Title: Small molecules in uterine flushings of cyclic Holstein cows at estrus (day 0), negative-mode LC-MS

Holstein cows on pasture were slaughtered at estrus (day 0 of the estrous cycle), and their uterine lumens were flushed with 30 ml of phosphate-buffered saline. The flushings were analysed by reversed-phase LC-MS in negative ion mode, which favours acids, sulfates and sugars. Uterine fluid combines material filtered from blood with secretions of the endometrium.

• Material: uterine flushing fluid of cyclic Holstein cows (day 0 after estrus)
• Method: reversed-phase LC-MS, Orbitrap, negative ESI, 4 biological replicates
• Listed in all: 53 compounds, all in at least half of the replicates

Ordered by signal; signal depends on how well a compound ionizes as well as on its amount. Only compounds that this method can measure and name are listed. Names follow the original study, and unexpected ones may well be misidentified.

p-Cresol sulfate; Glyceraldehyde or Lactic acid; Allantoin; Uric acid; Glucose or Fructose; Glutamic acid; Succinic acid; Citric acid; Pyroglutamic acid; 3-Methyladipic acid; Malic acid; Creatine; 2-Hydroxyhippuric acid; Uracil; Gluconic acid or Gulonolactone; Xanthine; Taurine; Aspartic acid; Pentose.
Sarcosine or beta-Alanine; 2-Hydroxyisobutyric acid; Homovanillic acid; Glutamine; Hypoxanthine; Cysteinesulfinic acid; Glyceric acid; Glucuronic acid or Glucuronolactone or Galacturonic acid; Disaccharide; Ethylmalonic acid; Isocitric acid; Uridine; 3-(2-Hydroxyphenyl)propanoic acid; Citramalic acid; Kynurenic acid; Tyrosine; 4-Acetamidobutanoic acid; N-Acetylglycine; 4-Hydroxybenzaldehyde.
N-Methylglutamic acid; Orotic acid; 3-Hydroxy-3-methylglutaric acid; Urocanic acid; N-Acetylleucine; N-Acetylserine; N-Acetylaspartic acid; Glucaric acid; 4-Hydroxyphenylacetic acid; Adenine; 2-Hydroxyphenylacetic acid; Vanilloylglycine; N-Acetylneuraminic acid; N-Acetylaspartylglutamic acid; Phosphoenolpyruvic acid.

p-Cresol sulfate stands out. It is produced when gut microbes ferment tyrosine to p-cresol, which the liver then conjugates, so it likely reaches the uterus from the blood. Lactate (listed with glyceraldehyde), allantoin and uric acid follow, and allantoin is the main purine breakdown product in cattle. Sugars and citric-acid-cycle acids such as succinate, citrate and malate are also detected.